Title: SPTLC1, Aminotran_1_2 domain-containing protein in Gallus gallus

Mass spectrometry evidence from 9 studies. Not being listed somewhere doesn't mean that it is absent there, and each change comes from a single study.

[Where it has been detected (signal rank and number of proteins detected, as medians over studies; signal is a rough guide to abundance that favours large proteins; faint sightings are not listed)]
- midbrain [no. 1100 of 5800 (1 study)]
- embryonic fibroblasts [no. 920 of 2300 (1 study)]
- chondrogenic micromass culture [no. 2200 of 5900 (1 study)]
- liver [no. 2700 of 5300 (1 study)]
- DT40 cells [no. 2800 of 5100 (2 studies)]
- bursa of Fabricius (Gallus gallus with Reticuloendotheliosis virus) [no. 3500 of 5600 (1 study)]
- brain [no. 3800 of 6300 (1 study)]

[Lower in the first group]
- chondrogenic micromass cultures from chicken embryonic limb bud chondroprogenitor cells | day 15 vs day 1 of chondrogenic culture | 2.5× (n=3)
- chondrogenic micromass cultures from chicken embryonic limb bud chondroprogenitor cells | day 6 vs day 1 of chondrogenic culture | 1.7× (n=3)

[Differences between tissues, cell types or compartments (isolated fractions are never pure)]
- Gallus gallus embryo cells | migrasomes (collagen) vs cell body | 3.6× higher (n=3)